# Oryza sativa PDIL1-5 Protein disulfide isomerase-like 1-5

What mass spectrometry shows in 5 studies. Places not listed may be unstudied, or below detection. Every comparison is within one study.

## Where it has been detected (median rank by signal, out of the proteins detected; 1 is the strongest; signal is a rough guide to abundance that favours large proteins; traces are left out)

- seed [rank 1600 of 6000 (1 study)]
- shoot (Oryza sativa with Rhizoctonia solani) [rank 1600 of 4300 (1 study)]
- shoot [rank 1700 of 4300 (1 study)]
- leaf [rank 2700 of 7500 (3 studies, 290 to 2800)]
- seedling [rank 2700 of 4200 (1 study)]

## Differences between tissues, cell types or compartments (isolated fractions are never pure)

- seed vs leaf [Oryza sativa]: 2.1x higher (n=3)